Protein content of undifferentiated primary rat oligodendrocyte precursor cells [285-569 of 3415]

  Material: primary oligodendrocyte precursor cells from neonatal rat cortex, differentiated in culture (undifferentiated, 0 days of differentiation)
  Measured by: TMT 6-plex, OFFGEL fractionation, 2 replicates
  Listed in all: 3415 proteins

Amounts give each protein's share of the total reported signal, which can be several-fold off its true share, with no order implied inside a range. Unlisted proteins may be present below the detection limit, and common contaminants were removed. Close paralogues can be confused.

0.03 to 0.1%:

| gene | protein id | name |
| --- | --- | --- |
| Abat | P50554 | 4-aminobutyrate aminotransferase, mitochondrial |
| Acat2 | Q5XI22 | Acetyl-CoA acetyltransferase, cytosolic |
| Aco1 | Q63270 | Cytoplasmic aconitate hydratase |
| Acsbg1 | Q924N5 | Long-chain-fatty-acid--CoA ligase ACSBG1 |
| Acss2 | G3V9U0 | Acyl-CoA synthetase short-chain family member 2 (Predicted) |
| Actr1a | P85515 | Alpha-centractin |
| Ahsa1 | B0BN63 | LOC681996 protein |
| Akr1a1 | P51635 | Aldo-keto reductase family 1 member A1 |
| Aldh18a1 | D3ZIE9 | Protein Aldh18a1 |
| Anp32b | Q9EST6 | Acidic leucine-rich nuclear phosphoprotein 32 family member B |
| Ap2a2 | P18484 | AP-2 complex subunit alpha-2 |
| Arl3 | P37996 | ADP-ribosylation factor-like protein 3 |
| Arl8b | Q66HA6 | ADP-ribosylation factor-like protein 8B |
| Arpc1a | Q99PD4 | Actin-related protein 2/3 complex subunit 1A |
| Arpc3 | B2GV73 | Actin-related protein 2/3 complex subunit 3 |
| Asah1 | Q6P7S1 | Acid ceramidase |
| Atp5pb | P19511 | ATP synthase peripheral stalk subunit b, mitochondrial |
| Atp5po | Q06647 | ATP synthase peripheral stalk subunit OSCP, mitochondrial |
| Atp6v0d1 | Q5M7T6 | ATPase, H+ transporting, lysosomal 38kDa, V0 subunit d1 |
| Atp6v1e1 | Q6PCU2 | V-type proton ATPase subunit E 1 |
| Atxn10 | Q9ER24 | Ataxin-10 |
| Auh | F1LU71 | Methylglutaconyl-CoA hydratase, mitochondrial |
| Bax | Q63690 | Apoptosis regulator BAX |
| Bcat1 | P54690 | Branched-chain-amino-acid aminotransferase, cytosolic |
| Bin1 | O08839 | Myc box-dependent-interacting protein 1 |
| Cacybp | Q6AYK6 | Calcyclin-binding protein |
| Cad | D4A8A0 | DNA fragmentation factor subunit beta |
| Camk2b | P08413 | Calcium/calmodulin-dependent protein kinase type II subunit beta |
| Canx | P35565 | Calnexin |
| Cap1 | Q08163 | Adenylyl cyclase-associated protein 1 |
| Capn2 | Q07009 | Calpain-2 catalytic subunit |
| Caprin1 | Q5M9G3 | Caprin-1 |
| Capzb | Q5XI32 | F-actin-capping protein subunit beta |
| Cask | Q62915 | Peripheral plasma membrane protein CASK |
| Cat | P04762 | Catalase |
| Cd63 | P28648 | CD63 antigen |
| Cdk18 | O35832 | Cyclin-dependent kinase 18 |
| Cdv3 | Q5XIM5 | Protein CDV3 homolog |
| Chd4 | E9PU01 | Protein Chd4 |
| Cmpk1 | Q4KM73 | UMP-CMP kinase |
| Copa | G3V6T1 | Coatomer subunit alpha |
| Copb1 | P23514 | Coatomer subunit beta |
| Coro1b | O89046 | Coronin-1B |
| Cotl1 | B0BNA5 | Coactosin-like protein |
| Crmp1 | Q62950 | Dihydropyrimidinase-related protein 1 |
| Cse1l | D3ZPR0 | Chromosome segregation 1-like (S. cerevisiae) (Predicted) |
| Ctbp1 | Q9Z2F5 | C-terminal-binding protein 1 |
| Ctsd | P24268 | Cathepsin D |
| Cyfip1 | D4A8H8 | Cytoplasmic FMR1 interacting protein 1 (Predicted) |
| Ddah1 | O08557 | N(G),N(G)-dimethylarginine dimethylaminohydrolase 1 |
| Ddt | P80254 | D-dopachrome decarboxylase |
| Ddx6 | D3ZD73 | Protein Ddx6 |
| Dnm1l | O35303 | Dynamin-1-like protein |
| Dnm3 | D4AAL9 | Dynamin-3 |
| Dnpep | Q4V8H5 | Aspartyl aminopeptidase |
| Dpp3 | O55096 | Dipeptidyl peptidase 3 |
| Dpysl4 | Q62951 | Dihydropyrimidinase-related protein 4 |
| Dst | D3ZC56 | Protein Dst |
| Dynll2 | Q78P75 | Dynein light chain 2, cytoplasmic |
| Eef1b2 | A6IPG1 | Elongation factor 1-beta |
| Eftud2 | F1LM66 | Protein Eftud2 |
| Eif2s3 | P81795 | Eukaryotic translation initiation factor 2 subunit 3, X-linked |
| Eif3b | Q4G061 | Eukaryotic translation initiation factor 3 subunit B |
| Eif3c | B5DFC8 | Eukaryotic translation initiation factor 3 subunit C |
| Eif3e | Q641X8 | Eukaryotic translation initiation factor 3 subunit E |
| Eif3g | Q5RK09 | Eukaryotic translation initiation factor 3 subunit G |
| Eif4b | Q5RKG9 | Eukaryotic translation initiation factor 4B |
| Eif4h | Q5XI72 | Eukaryotic translation initiation factor 4H |
| Elavl1 | B5DF91 | ELAV-like protein 1 |
| Eno1 | P04764 | Alpha-enolase |
| Ermp1 | Q6UPR8 | Endoplasmic reticulum metallopeptidase 1 |
| Erp29 | P52555 | Endoplasmic reticulum resident protein 29 |
| Erp44 | Q5VLR5 |  |
| Etf1 | Q5U2Q7 | Eukaryotic peptide chain release factor subunit 1 |
| Etfa | P13803 | Electron transfer flavoprotein subunit alpha, mitochondrial |
| Fabp5 | P55053 | Fatty acid-binding protein 5 |
| Fam49b | B2GUZ9 | Fam49b protein |
| Farsb | Q68FT7 | Phenylalanyl-tRNA synthetase, beta subunit |
| Fdps | P05369 | Farnesyl pyrophosphate synthase |
| Fermt2 | Q5XI19 | Fermitin family homolog 2 (Drosophila) |
| Fh | P14408 | Fumarate hydratase, mitochondrial |
| Fubp1 | Q32PX7 | Far upstream element-binding protein 1 |
| Fus | Q5PQK2 | Fusion, derived from t(1216) malignant liposarcoma (Human) |
| Fyn | Q62844 | Tyrosine-protein kinase Fyn |
| Gatm | P50442 | Glycine amidinotransferase, mitochondrial |
| Gba | B2RYC9 | Glucosylceramidase |
| Gcn1l1 | F1LRI5 | Protein Gcn1l1 |
| Get3 | G3V9T7 | ATPase Get3 |
| Glul | P09606 | Glutamine synthetase |
| Gna11 | Q9JID2 | Guanine nucleotide-binding protein subunit alpha-11 |
| Gnai2 | P04897 | Guanine nucleotide-binding protein G(i) subunit alpha-2 |
| Gnas | P63095 | Guanine nucleotide-binding protein G(s) subunit alpha isoforms short |
| Gnb2 | P54313 | Guanine nucleotide-binding protein G(I)/G(S)/G(T) subunit beta-2 |
| Gns | Q5M918 | Glucosamine (N-acetyl)-6-sulfatase |
| Gpd2 | P35571 | Glycerol-3-phosphate dehydrogenase, mitochondrial |
| Gspt1 | Q6AYD5 | G1 to S phase transition 1 |
| Gstp1 | P04906 | Glutathione S-transferase P |
| Hadhb | Q60587 | Trifunctional enzyme subunit beta, mitochondrial |
| Hars | Q4QQV4 | Dead end homolog 1 (Zebrafish) |
| Hcfc1 | D3ZN95 | Host cell factor 1 |
| Hdlbp | Q9Z1A6 | Vigilin |
| Hexa | Q641X3 | Beta-hexosaminidase subunit alpha |
| Hint1 | P62959 | Adenosine 5'-monophosphoramidase HINT1 |
| Hip1 | G3V8Y8 | Huntingtin interacting protein 1, isoform CRA_a |
| Hmgn2 | P18437 | Non-histone chromosomal protein HMG-17 |
| Hnrnpa3 | Q6URK4 | Heterogeneous nuclear ribonucleoprotein A3 |
| Hnrnpdl | Q3SWU3 | Heterogeneous nuclear ribonucleoprotein D-like |
| Hnrnpf | Q794E4 | Heterogeneous nuclear ribonucleoprotein F |
| Hnrnpl | F1LQ48 | Heterogeneous nuclear ribonucleoprotein L |
| Hsd17b10 | O70351 | 3-hydroxyacyl-CoA dehydrogenase type-2 |
| Hsd17b12 | Q6P7R8 | Very-long-chain 3-oxoacyl-CoA reductase |
| Hyou1 | Q63617 | Hypoxia up-regulated protein 1 |
| Iars | F1LS86 | Isoleucine-tRNA synthetase (Predicted) |
| Idh2 | P56574 | Isocitrate dehydrogenase [NADP], mitochondrial |
| Ilf2 | Q7TP98 | Interleukin enhancer-binding factor 2 |
| Ilf3 | Q9JIL3 | Interleukin enhancer-binding factor 3 |
| Immt | Q3KR86 | MICOS complex subunit Mic60 |
| Impa1 | P97697 | Inositol monophosphatase 1 |
| Ina | P23565 | Alpha-internexin |
| Itpr2 | P29995 | Inositol 1,4,5-trisphosphate-gated calcium channel ITPR2 |
| Klc1 | P37285 | Kinesin light chain 1 |
| Kpnb1 | P52296 | Importin subunit beta-1 |
| Lamp2 | P17046 | Lysosome-associated membrane glycoprotein 2 |
| Lars | Q5PPJ6 | Leucyl-tRNA synthetase |
| Ldhb | P42123 | L-lactate dehydrogenase B chain |
| Letm1 | Q5XIN6 | Mitochondrial proton/calcium exchanger protein |
| Llgl1 | Q8K4K5 | Lethal(2) giant larvae protein homolog 1 |
| LOC100911774 | Q1RP74 | Protein LOC100911774 |
| LOC100912604 | Q99MI5 | Protein LOC100912604 |
| LOC502176 | D3ZCN9 | Small ribosomal subunit protein eS10 |
| Lonp1 | Q924S5 | Lon protease homolog, mitochondrial |
| Lrp1 | G3V928 | Prolow-density lipoprotein receptor-related protein 1 |
| Lrpap1 | Q99068 | Alpha-2-macroglobulin receptor-associated protein |
| Lrpprc | Q5SGE0 | Leucine-rich PPR motif-containing protein, mitochondrial |
| Luc7l2 | B2RYP6 | LUC7-like 2 (S. cerevisiae) |
| Macroh2a1 | Q02874 | Core histone macro-H2A.1 |
| Maoa | P21396 | Amine oxidase [flavin-containing] A |
| Map4 | Q5M7W5 | Microtubule-associated protein 4 |
| Map4k4 | F1M754 | Mitogen-activated protein kinase kinase kinase kinase 4 (Predicted) |
| Mapk3 | P21708 | Mitogen-activated protein kinase 3 |
| Mapt | P19332 | Microtubule-associated protein tau |
| Mif | P30904 | Macrophage migration inhibitory factor |
| Mt-co2 | P00406 | Cytochrome c oxidase subunit 2 |
| Mybbp1a | O35821 | Myb-binding protein 1A |
| Myo6 | D4A5I9 | Protein Myo6 |
| Naa15 | D3ZD89 | NMDA receptor-regulated gene 1 (Predicted), isoform CRA_b |
| Nampt | Q80Z29 | Nicotinamide phosphoribosyltransferase |
| Nasp | Q66HD3 | Nuclear autoantigenic sperm protein |
| Ncald/Hpca | Q5PQN0 | Neurocalcin-delta |
| Ndufv1 | Q5XIH3 | NADH dehydrogenase (Ubiquinone) flavoprotein 1 |
| Nes | P21263 | Nestin |
| Nomo1 | D3ZSA9 | Protein Nomo1 |
| Npc1 | G3V7K5 | Protein Npc1 |
| Nsf | Q9QUL6 | Vesicle-fusing ATPase |
| Nudt21 | Q4KM65 | Cleavage and polyadenylation specificity factor subunit 5 |
| P56571 | P56571 | ES1 protein homolog, mitochondrial |
| Pafah1b1 | P63004 | Platelet-activating factor acetylhydrolase IB subunit alpha |
| Papss1 | B2RYI8 | Papss1 protein |
| Pc | P52873 | Pyruvate carboxylase, mitochondrial |
| Pdia4 | P38659 | Protein disulfide-isomerase A4 |
| Pfkm | P47858 | ATP-dependent 6-phosphofructokinase, muscle type |
| Pfn1 | P62963 | Profilin-1 |
| Pgd | P85968 | 6-phosphogluconate dehydrogenase, decarboxylating |
| Pgls | P85971 | 6-phosphogluconolactonase |
| Pgm3 | B2RYN0 | Pgm3 protein |
| Phb1 | P67779 | Prohibitin 1 |
| Phyhipl | Q6AYN4 | Phytanoyl-CoA hydroxylase-interacting protein-like |
| Por | P00388 | NADPH--cytochrome P450 reductase |
| Ppid | Q6DGG0 | Peptidyl-prolyl cis-trans isomerase D |
| Ppp1ca | P62138 | Serine/threonine-protein phosphatase PP1-alpha catalytic subunit |
| Ppp2ca | P63331 | Serine/threonine-protein phosphatase 2A catalytic subunit alpha isoform |
| Ppp2r4 | B2RYQ2 | Serine/threonine-protein phosphatase 2A activator |
| Prdx4 | Q9Z0V5 | Peroxiredoxin-4 |
| Prdx5 | Q9R063 | Peroxiredoxin-5, mitochondrial |
| Prkcsh | B1WC34 | Protein Prkcsh |
| Prpf19 | Q9JMJ4 | Pre-mRNA-processing factor 19 |
| Prps1 | P60892 | Ribose-phosphate pyrophosphokinase 1 |
| Psat1 | Q68FU2 | Phosphoserine aminotransferase |
| Psip1 | Q812D1 | PC4 and SFRS1-interacting protein |
| Psma1 | P18420 | Proteasome subunit alpha type-1 |
| Psma2 | P17220 | Proteasome subunit alpha type-2 |
| Psma5 | P34064 | Proteasome subunit alpha type-5 |
| Psma6 | P60901 | Proteasome subunit alpha type-6 |
| Psmb3 | P40112 | Proteasome subunit beta type-3 |
| Psmb6 | P28073 | Proteasome subunit beta type-6 |
| Psmc1 | P62193 | 26S proteasome regulatory subunit 4 |
| Psmc3 | Q63569 | 26S proteasome regulatory subunit 6A |
| Psmc4 | Q63570 | 26S proteasome regulatory subunit 6B |
| Psmc5 | P62198 | 26S proteasome regulatory subunit 8 |
| Psmd11 | F1LMZ8 | 26S proteasome non-ATPase regulatory subunit 11 |
| Psmd13 | B0BN93 | 26S proteasome non-ATPase regulatory subunit 13 |
| Psmd14 | Q4V8E2 | Proteasome (Prosome, macropain) 26S subunit, non-ATPase, 14 |
| Psmd8 | F1LMQ3 | Psmd8 protein |
| Ptpn11 | P41499 | Tyrosine-protein phosphatase non-receptor type 11 |
| Puf60 | Q9WV25 | Poly(U)-binding-splicing factor PUF60 |
| Qars1 | Q66H61 | Glutamine--tRNA ligase |
| Qki | Q91XU1 | KH domain-containing RNA-binding protein QKI |
| Rac1 | Q6RUV5 | Ras-related C3 botulinum toxin substrate 1 |
| Rala | P63322 | Ras-related protein Ral-A |
| Raly | E9PTI6 | Protein Raly |
| Ran/Rasl2-9 | P62828 | GTP-binding nuclear protein Ran |
| Ranbp1 | D4A2G9 | Protein RGD1565297 |
| Rap1b | Q62636 | Ras-related protein Rap-1b |
| Rap1gds1 | F1M7Y3 | Protein Rap1gds1 |
| Rars1 | P40329 | Arginine--tRNA ligase, cytoplasmic |
| Rbmx | Q4V898 | RNA-binding motif protein, X chromosome |
| Rdx | Q5WQV5 | Radixin |
| Rhoc | B2RYP0 | Protein Rhoc |
| Rhog | Q32PX6 | Protein Rhog |
| Rpl10a | P62907 | Large ribosomal subunit protein uL1 |
| Rpl11 | P62914 | Large ribosomal subunit protein uL5 |
| Rpl13a | P35427 | Large ribosomal subunit protein uL13 |
| Rpl23a | P62752 | Large ribosomal subunit protein uL23 |
| Rpl28 | P17702 | Large ribosomal subunit protein eL28 |
| Rpl30 | P62890 | Large ribosomal subunit protein eL30 |
| Rpl31 | P62902 | Large ribosomal subunit protein eL31 |
| Rpl34 | P11250 | Large ribosomal subunit protein eL34 |
| Rpl5 | P09895 | Large ribosomal subunit protein uL18 |
| Rpl7 | P05426 | Large ribosomal subunit protein uL30 |
| Rpl7a | P62425 | Large ribosomal subunit protein eL8 |
| Rpl8 | P62919 | Large ribosomal subunit protein uL2 |
| Rps11 | P62282 | Small ribosomal subunit protein uS17 |
| Rps12 | P63324 | Small ribosomal subunit protein eS12 |
| Rps20 | P60868 | Small ribosomal subunit protein uS10 |
| Rps21 | P05765 | Small ribosomal subunit protein eS21 |
| Rps26 | P62856 | Small ribosomal subunit protein eS26 |
| Rps6 | P62755 | Small ribosomal subunit protein eS6 |
| Rps7 | P62083 | Small ribosomal subunit protein eS7 |
| Rtcb | Q6AYT3 | RNA-splicing ligase RtcB homolog |
| Rtn1 | Q64548 | Reticulon-1 |
| Rufy3 | Q5FVJ0 | Protein RUFY3 |
| Ruvbl2 | Q4QQS4 | RuvB-like 2 (E. coli) |
| Sacm1l | Q9ES21 | Phosphatidylinositol-3-phosphatase SAC1 |
| Sae1 | Q6AXQ0 | SUMO-activating enzyme subunit 1 |
| Safb | O88453 | Scaffold attachment factor B1 |
| Sar1a | Q6AY18 | Protein Sar1a |
| Sars1 | Q6P799 | Serine--tRNA ligase, cytoplasmic |
| Scrn1 | Q6AY84 | Secernin-1 |
| Sdhb | P21913 | Succinate dehydrogenase [ubiquinone] iron-sulfur subunit, mitochondrial |
| Sec23a | B5DFC3 | Protein Sec23a |
| Sec31a | Q9Z2Q1 | Protein transport protein Sec31A |
| Septin5 | Q9JJM9 | Septin-5 |
| Slc12a9 | Q66HR0 | Solute carrier family 12 member 9 |
| Slc27a1 | P97849 | Long-chain fatty acid transport protein 1 |
| Slc44a1 | Q8VII6 | Choline transporter-like protein 1 |
| Snrpd2 | B5DES0 | Protein Snrpd2 |
| Sri | B0BNJ1 | LOC683667 protein |
| Srsf3 | Q0ZFS8 | Protein Srsf3 |
| Srsf7 | Q4KLJ1 | RCG61762, isoform CRA_a |
| Ssb | P38656 | Lupus La protein homolog |
| St13 | P50503 | Hsc70-interacting protein |
| Sucla2 | F1LM47 | Succinyl-CoA ligase subunit beta |
| Suclg2 | F1LPV8 | Succinyl-CoA ligase subunit beta |
| Syncrip | Q7TP47 | Heterogeneous nuclear ribonucleoprotein Q |
| Taf15 | B2RYG5 | Protein Taf15 |
| Tardbp | I6L9G6 | Protein Tardbp |
| Tjp2 | Q3ZB99 | Protein Tjp2 |
| Tln2 | D4A3B0 | Protein Tln2 |
| Tmed2 | Q63524 | Transmembrane emp24 domain-containing protein 2 |
| Tmed9 | Q5I0E7 | Transmembrane emp24 domain-containing protein 9 |
| Tmpo | Q62733 | Lamina-associated polypeptide 2, isoform beta |
| Tmx1 | Q52KJ9 | Protein Tmx1 |
| Tomm70 | Q75Q39 | Mitochondrial import receptor subunit TOM70 |
| Top2b | Q14TE9 | DNA topoisomerase 2 |
| Tpp2 | Q64560 | Tripeptidyl-peptidase 2 |
| Tpr | F1MA98 | Nucleoprotein TPR |
| Trap1 | Q5XHZ0 | Heat shock protein 75 kDa, mitochondrial |
| Tubb5 | P69897 | Tubulin beta-5 chain |
| Tufm | P85834 | Elongation factor Tu, mitochondrial |
| Twf1 | Q5RJR2 | Twinfilin-1 |
| Txndc12 | Q498E0 | Thioredoxin domain-containing protein 12 |
| Txnl1 | Q920J4 | Thioredoxin-like protein 1 |
| Uba2 | B1WC32 | SUMO-activating enzyme subunit 2 |
| Uggt1 | Q9JLA3 | UDP-glucose:glycoprotein glucosyltransferase 1 |
| Upf1 | F1LY19 | Protein Upf1 |
| Uqcrc1 | Q68FY0 | Cytochrome b-c1 complex subunit 1, mitochondrial |
| Uqcrc2 | P32551 | Cytochrome b-c1 complex subunit 2, mitochondrial |
| Vars1 | Q04462 | Valine--tRNA ligase |
| Vat1 | Q3MIE4 | Synaptic vesicle membrane protein VAT-1 homolog |
| Vps35 | G3V8A5 | Protein Vps35 |
| Xpnpep1 | O54975 | Xaa-Pro aminopeptidase 1 |
| Yars1 | Q4KM49 | Tyrosine--tRNA ligase, cytoplasmic |
| Ykt6 | Q5EGY4 | Synaptobrevin homolog YKT6 |
| Ywhag | P61983 | 14-3-3 protein gamma |
| Ywhah | P68511 | 14-3-3 protein eta |